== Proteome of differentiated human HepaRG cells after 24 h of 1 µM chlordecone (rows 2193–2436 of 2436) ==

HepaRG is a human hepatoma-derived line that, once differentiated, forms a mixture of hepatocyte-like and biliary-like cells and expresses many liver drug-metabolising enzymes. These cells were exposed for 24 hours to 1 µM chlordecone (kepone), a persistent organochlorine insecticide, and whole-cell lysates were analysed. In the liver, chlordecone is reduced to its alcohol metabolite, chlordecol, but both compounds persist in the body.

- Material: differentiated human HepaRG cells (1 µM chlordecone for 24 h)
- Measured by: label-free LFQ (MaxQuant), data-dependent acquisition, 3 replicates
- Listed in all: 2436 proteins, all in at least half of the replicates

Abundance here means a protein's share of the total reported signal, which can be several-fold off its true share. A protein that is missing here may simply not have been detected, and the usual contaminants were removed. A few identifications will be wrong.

Gene name	Accession	Description	Abundance (ppm)
CHMP4B	Q9H444	Charged multivesicular body protein 4b	31
SIRT3	Q9NTG7	NAD-dependent protein deacetylase sirtuin-3, mitochondrial	31
SPTLC1	O15269	Serine palmitoyltransferase 1	31
POLR2C	P19387	DNA-directed RNA polymerase II subunit RPB3	31
TNC	P24821	Tenascin	31
ROMO1	P60602	Reactive oxygen species modulator 1	31
COX11	Q9Y6N1	Cytochrome c oxidase assembly protein COX11, mitochondrial	31
MRPL35	Q9NZE8	Large ribosomal subunit protein bL35m	31
SAMHD1	Q9Y3Z3	Deoxynucleoside triphosphate triphosphohydrolase SAMHD1	30
YKT6	O15498	Synaptobrevin homolog YKT6	30
OGFR	Q9NZT2	Opioid growth factor receptor	30
PRPSAP2	O60256	Phosphoribosyl pyrophosphate synthase-associated protein 2	30
NRAS/KRAS/HRAS	P01111	GTPase NRas	30
DMGDH	Q9UI17	Dimethylglycine dehydrogenase, mitochondrial	30
VAV2	P52735	Guanine nucleotide exchange factor VAV2	30
TPRKB	Q9Y3C4	EKC/KEOPS complex subunit TPRKB	30
RABGGTB	P53611	Geranylgeranyl transferase type-2 subunit beta	30
TBL1XR1	Q9BZK7	F-box-like/WD repeat-containing protein TBL1XR1	30
GPC6	Q9Y625	Glypican-6	30
GOSR2	O14653	Golgi SNAP receptor complex member 2	30
MARCHF5	Q9NX47	E3 ubiquitin-protein ligase MARCHF5	30
DCTPP1	Q9H773	dCTP pyrophosphatase 1	30
HTRA1	Q92743	Serine protease HTRA1	30
PLD3	Q8IV08	5'-3' exonuclease PLD3	30
RBM4/RBM4B	Q9BWF3	RNA-binding protein 4	30
SURF1	Q15526	Surfeit locus protein 1	29
VPS16	Q9H269	Vacuolar protein sorting-associated protein 16 homolog	29
MYO1D/MYO1G	O94832	Unconventional myosin-Id	29
DHX30	Q7L2E3	ATP-dependent RNA helicase DHX30	29
SUOX	P51687	Sulfite oxidase, mitochondrial	29
CLINT1	Q14677	Clathrin interactor 1	29
ME3	Q16798	NADP-dependent malic enzyme, mitochondrial	29
CUL5	Q93034	Cullin-5	29
FLAD1	Q8NFF5	FAD synthase	29
DNAJB4	Q9UDY4	DnaJ homolog subfamily B member 4	29
FGGY	Q96C11	FGGY carbohydrate kinase domain-containing protein	29
CHD4	Q14839	Chromodomain-helicase-DNA-binding protein 4	29
MCM7	P33993	DNA replication licensing factor MCM7	29
TIMM21	Q9BVV7	Mitochondrial import inner membrane translocase subunit Tim21	29
ITGA2	P17301	Integrin alpha-2	28
GALNT1	Q10472	Polypeptide N-acetylgalactosaminyltransferase 1	28
CYP7B1	O75881	Cytochrome P450 7B1	28
ENAH	Q8N8S7	Protein enabled homolog	28
PIGS	Q96S52	GPI-anchor transamidase component PIGS	28
PLIN2	Q99541	Perilipin-2	28
ABHD2	P08910	Monoacylglycerol lipase ABHD2	28
OTC	P00480	Ornithine transcarbamylase, mitochondrial	28
DPP4	P27487	Dipeptidyl peptidase 4	27
EXOC2	Q96KP1	Exocyst complex component 2	27
AZGP1	P25311	Zinc-alpha-2-glycoprotein	27
ARMCX3	Q9UH62	Armadillo repeat-containing X-linked protein 3	27
SELENOI	Q9C0D9	Ethanolaminephosphotransferase 1	27
RIC8A	Q9NPQ8	Chaperone Ric-8A	27
KDM1A	O60341	Lysine-specific histone demethylase 1A	27
VIL1	P09327	Villin-1	27
ACOX3	O15254	Peroxisomal acyl-coenzyme A oxidase 3	27
TRIP6	Q15654	Thyroid receptor-interacting protein 6	27
COA7	Q96BR5	Cytochrome c oxidase assembly factor 7	27
MTOR	P42345	Serine/threonine-protein kinase mTOR	27
MRPS7	Q9Y2R9	Small ribosomal subunit protein uS7m	27
HCFC1	P51610	Host cell factor 1	27
SEC62	Q99442	Translocation protein SEC62	27
CRELD1	Q96HD1	Protein disulfide isomerase CRELD1	27
SKIC2	Q15477	Superkiller complex protein 2	26
INPP4A	Q96PE3	Inositol polyphosphate-4-phosphatase type I A	26
DYNC1LI2	O43237	Cytoplasmic dynein 1 light intermediate chain 2	26
MINDY1	Q8N5J2	Ubiquitin carboxyl-terminal hydrolase MINDY-1	26
TXLNA	P40222	Alpha-taxilin	26
IGF2BP2	Q9Y6M1	Insulin-like growth factor 2 mRNA-binding protein 2	26
TTN	Q8WZ42	Titin	26
ERLIN1	O75477	Erlin-1	26
LAMTOR3	Q9UHA4	Ragulator complex protein LAMTOR3	26
RMND1	Q9NWS8	Required for meiotic nuclear division protein 1 homolog	26
HSD3B7	Q9H2F3	3 beta-hydroxysteroid dehydrogenase type 7	26
NDUFAF4	Q9P032	NADH dehydrogenase [ubiquinone] 1 alpha subcomplex assembly factor 4	26
HSP90AB4P	Q58FF6	Putative heat shock protein HSP 90-beta 4	26
MRPL17	Q9NRX2	Large ribosomal subunit protein bL17m	26
MTX3	Q5HYI7	Metaxin-3	25
MRRF	Q96E11	Ribosome-recycling factor, mitochondrial	25
PPP1CC	P36873	Serine/threonine-protein phosphatase PP1-gamma catalytic subunit	25
COLGALT1	Q8NBJ5	Procollagen galactosyltransferase 1	25
NARS2	Q96I59	Asparaginyl-tRNA synthetase	25
DIAPH2	O60879	Protein diaphanous homolog 2	25
SEC16A	O15027	Protein transport protein Sec16A	25
GRWD1	Q9BQ67	Glutamate-rich WD repeat-containing protein 1	25
SEPTIN10	Q9P0V9	Septin-10	25
NUP155	O75694	Nuclear pore complex protein Nup155	25
UBA7	P41226	Ubiquitin-like modifier-activating enzyme 7	25
ILKAP	Q9H0C8	Integrin-linked kinase-associated serine/threonine phosphatase 2C	24
WASHC2C/WASHC2A	Q9Y4E1	WASH complex subunit 2C	24
SLC27A4	Q6P1M0	Long-chain fatty acid transport protein 4	24
ARFGEF2	Q9Y6D5	Brefeldin A-inhibited guanine nucleotide-exchange protein 2	24
SDF2	Q99470	Stromal cell-derived factor 2	24
NTMT1	Q9BV86	N-terminal Xaa-Pro-Lys N-methyltransferase 1	24
EPM2AIP1	Q7L775	EPM2A-interacting protein 1	24
RRAGA/RRAGB	Q7L523	Ras-related GTP-binding protein A	24
XPO7	Q9UIA9	Exportin-7	24
MRM3	Q9HC36	rRNA methyltransferase 3, mitochondrial	24
CROT	Q9UKG9	Peroxisomal carnitine O-octanoyltransferase	24
CUL3	Q13618	Cullin-3	24
LARP7	Q4G0J3	La-related protein 7	24
SERPINE1	P05121	Plasminogen activator inhibitor 1	24
TMEM70	Q9BUB7	Transmembrane protein 70, mitochondrial	24
ATXN2L	Q8WWM7	Ataxin-2-like protein	24
PRKACA	P17612	cAMP-dependent protein kinase catalytic subunit alpha	24
ACTR10	Q9NZ32	Actin-related protein 10	24
LNPK	Q9C0E8	Endoplasmic reticulum junction formation protein lunapark	24
FAM98A	Q8NCA5	Protein FAM98A	24
PFDN5	Q99471	Prefoldin subunit 5	24
AAMP	Q13685	Angio-associated migratory cell protein	24
FAM210A	Q96ND0	Protein FAM210A	24
TCERG1	O14776	Transcription elongation regulator 1	24
TBCD	Q9BTW9	Tubulin-specific chaperone D	24
QKI	Q96PU8	KH domain-containing RNA-binding protein QKI	24
BAG1	Q99933	BAG family molecular chaperone regulator 1	24
STX12	Q86Y82	Syntaxin-12	23
ATG3	Q9NT62	Ubiquitin-like-conjugating enzyme ATG3	23
TNPO3	Q9Y5L0	Transportin-3	23
PRPF31	Q8WWY3	U4/U6 small nuclear ribonucleoprotein Prp31	23
TIPRL	O75663	TIP41-like protein	23
SF3A2	Q15428	Splicing factor 3A subunit 2	23
MMS19	Q96T76	MMS19 nucleotide excision repair protein homolog	23
MAGOH/MAGOHB	P61326	Protein mago nashi homolog	23
DEK	P35659	Protein DEK	23
ALDH16A1	Q8IZ83	Aldehyde dehydrogenase family 16 member A1	23
EXOC1	Q9NV70	Exocyst complex component 1	23
PUDP	Q08623	Pseudouridine-5'-phosphatase	23
NDRG3	Q9UGV2	Protein NDRG3	23
AS3MT	Q9HBK9	Arsenite methyltransferase	23
TOMM34	Q15785	Mitochondrial import receptor subunit TOM34	23
PEX16	Q9Y5Y5	Peroxisomal membrane protein PEX16	23
SEPTIN8	Q92599	Septin-8	23
SFXN3	Q9BWM7	Sideroflexin-3	23
CYP4F22	Q6NT55	Ultra-long-chain fatty acid omega-hydroxylase	23
DMD	P11532	Dystrophin	23
CDK11A/CDK11B	Q9UQ88	Cyclin-dependent kinase 11A	23
AGPAT2	O15120	1-acyl-sn-glycerol-3-phosphate acyltransferase beta	23
CENPE	Q02224	Centromere-associated protein E	23
RIMOC1	A6NDU8	RAB7A-interacting MON1-CCZ1 complex subunit 1	23
ASNS	P08243	Asparagine synthetase [glutamine-hydrolyzing]	23
ERAP2	Q6P179	Endoplasmic reticulum aminopeptidase 2	23
PARS2	Q7L3T8	Probable proline--tRNA ligase, mitochondrial	22
MPI	P34949	Mannose-6-phosphate isomerase	22
ACACB	O00763	Acetyl-CoA carboxylase 2	22
AGR2	O95994	Anterior gradient protein 2 homolog	22
DDX23	Q9BUQ8	Probable ATP-dependent RNA helicase DDX23	22
ABHD12	Q8N2K0	Lysophosphatidylserine lipase ABHD12	22
HSPB8	Q9UJY1	Heat shock protein beta-8	22
MCM2	P49736	DNA replication licensing factor MCM2	22
PI4KA	P42356	Phosphatidylinositol 4-kinase alpha	22
RAB5B	P61020	Ras-related protein Rab-5B	22
CIAO2A	Q9H5X1	Cytosolic iron-sulfur assembly component 2A	22
GBP2	P32456	Guanylate-binding protein 2	22
ARHGAP42	A6NI28	Rho GTPase-activating protein 42	22
TIMMDC1	Q9NPL8	Complex I assembly factor TIMMDC1, mitochondrial	22
SORT1	Q99523	Sortilin	22
SH3BGRL2	Q9UJC5	SH3 domain-binding glutamic acid-rich-like protein 2	22
FOLR1	P15328	Folate receptor alpha	22
AFMID	Q63HM1	Kynurenine formamidase	22
ATP2B1	P20020	Plasma membrane calcium-transporting ATPase 1	22
MRPL27	Q9P0M9	Large ribosomal subunit protein bL27m	22
GFER	P55789	FAD-linked sulfhydryl oxidase ALR	22
DCTN4	Q9UJW0	Dynactin subunit 4	21
RAP2B/RAP2C/RAP2A	P61225	Ras-related protein Rap-2b	21
OVCA2	Q8WZ82	Esterase OVCA2	21
B3GAT3	O94766	Galactosylgalactosylxylosylprotein 3-beta-glucuronosyltransferase 3	21
FHL2	Q14192	Four and a half LIM domains protein 2	21
PPIL3	Q9H2H8	Peptidyl-prolyl cis-trans isomerase-like 3	21
CAVIN3	Q969G5	Caveolae-associated protein 3	21
GLYCTK	Q8IVS8	Glycerate kinase	21
RBM14	Q96PK6	RNA-binding protein 14	21
VPS36	Q86VN1	Vacuolar protein-sorting-associated protein 36	21
DGAT1	O75907	Diacylglycerol O-acyltransferase 1	21
NIPSNAP3A/NIPSNAP3B	Q9UFN0	Protein NipSnap homolog 3A	21
FN3KRP	Q9HA64	Ketosamine-3-kinase	21
DNAJC19	Q96DA6	Mitochondrial import inner membrane translocase subunit TIM14	21
NADK2	Q4G0N4	NAD kinase 2, mitochondrial	21
THOP1	P52888	Thimet oligopeptidase	21
AQP9	O43315	Aquaporin-9	21
GSTM4	Q03013	Glutathione S-transferase Mu 4	21
SLK	Q9H2G2	STE20-like serine/threonine-protein kinase	21
MRPS12	O15235	Small ribosomal subunit protein uS12m	20
TM7SF2	O76062	Delta(14)-sterol reductase TM7SF2	20
ARSL	P51690	Arylsulfatase L	20
NAA50	Q9GZZ1	N-alpha-acetyltransferase 50	20
ARFGAP2	Q8N6H7	ADP-ribosylation factor GTPase-activating protein 2	20
TCAF2	A6NFQ2	TRPM8 channel-associated factor 2	20
COG2	Q14746	Conserved oligomeric Golgi complex subunit 2	20
PLOD1	Q02809	Procollagen-lysine,2-oxoglutarate 5-dioxygenase 1	20
MMAA	Q8IVH4	Methylmalonic aciduria type A protein, mitochondrial	20
PARP9	Q8IXQ6	Protein mono-ADP-ribosyltransferase PARP9	20
ARHGEF7	Q14155	Rho guanine nucleotide exchange factor 7	20
CSK	P41240	Tyrosine-protein kinase CSK	20
GLA	P06280	Alpha-galactosidase A	19
JUP	P14923	Junction plakoglobin	19
DPH5	Q9H2P9	Diphthine methyl ester synthase	19
BRCC3	P46736	Lys-63-specific deubiquitinase BRCC36	19
PSMB10	P40306	Proteasome subunit beta type-10	19
ABCB7	O75027	Iron-sulfur clusters transporter ABCB7, mitochondrial	19
TM9SF1	O15321	Transmembrane 9 superfamily member 1	19
CRADD	P78560	Death domain-containing protein CRADD	19
MOB1A/MOB1B	Q9H8S9	MOB kinase activator 1A	19
ARFGAP3	Q9NP61	ADP-ribosylation factor GTPase-activating protein 3	19
TMEM109	Q9BVC6	Voltage-gated monoatomic cation channel TMEM109	19
UBE2L6	O14933	Ubiquitin/ISG15-conjugating enzyme E2 L6	19
PLP2	Q04941	Proteolipid protein 2	19
IFI16	Q16666	Gamma-interferon-inducible protein 16	18
SNAP29	O95721	Synaptosomal-associated protein 29	18
GET4	Q7L5D6	Golgi to ER traffic protein 4 homolog	18
ADAM15	Q13444	Disintegrin and metalloproteinase domain-containing protein 15	18
CDC5L	Q99459	Cell division cycle 5-like protein	18
DNAH9	Q9NYC9	Dynein axonemal heavy chain 9	18
EEF1E1	O43324	Eukaryotic translation elongation factor 1 epsilon-1	18
FHIT	P49789	Bis(5'-adenosyl)-triphosphatase	18
PTDSS1	P48651	Phosphatidylserine synthase 1	18
SLC67A1	Q96BI1	Solute carrier family 67 member A1	18
MAP1S	Q66K74	Microtubule-associated protein 1S	18
DDAH2	O95865	Putative hydrolase DDAH2	18
JPT1	Q9UK76	Jupiter microtubule associated homolog 1	18
GHDC	Q8N2G8	GH3 domain-containing protein	18
WASF2/WASF3	Q9Y6W5	Actin-binding protein WASF2	17
FCSK	Q8N0W3	L-fucose kinase	17
GDAP1	Q8TB36	Ganglioside-induced differentiation-associated protein 1	17
TOMM7	Q9P0U1	Mitochondrial import receptor subunit TOM7 homolog	17
ALG2	Q9H553	Alpha-1,3/1,6-mannosyltransferase ALG2	17
RUSF1	Q96GQ5	RUS family member 1	17
ELMO1/ELMO2	Q92556	Engulfment and cell motility protein 1	17
IMPA2	O14732	Inositol monophosphatase 2	17
HSPA6	P17066	Heat shock 70 kDa protein 6	17
NPM3	O75607	Nucleoplasmin-3	17
MAN2C1	Q9NTJ4	Alpha-mannosidase 2C1	16
SNX31	Q8N9S9	Sorting nexin-31	16
AUP1	Q9Y679	Lipid droplet-regulating VLDL assembly factor AUP1	16
AASDHPPT	Q9NRN7	L-aminoadipate-semialdehyde dehydrogenase-phosphopantetheinyl transferase	16
NEK9	Q8TD19	Serine/threonine-protein kinase Nek9	16
ALG12	Q9BV10	Dol-P-Man:Man(7)GlcNAc(2)-PP-Dol alpha-1,6-mannosyltransferase	15
RAD23A	P54725	UV excision repair protein RAD23 homolog A	15
FNTA	P49354	Protein farnesyltransferase/geranylgeranyltransferase type-1 subunit alpha	15
PNPLA6	Q8IY17	Patatin-like phospholipase domain-containing protein 6	15
POGLUT3	Q7Z4H8	Protein O-glucosyltransferase 3	15
CYP2E1	P05181	Cytochrome P450 2E1	14
PGP	A6NDG6	Glycerol-3-phosphate phosphatase	13
SF3B6	Q9Y3B4	Splicing factor 3B subunit 6	13
GPR108	Q9NPR9	Protein GPR108	13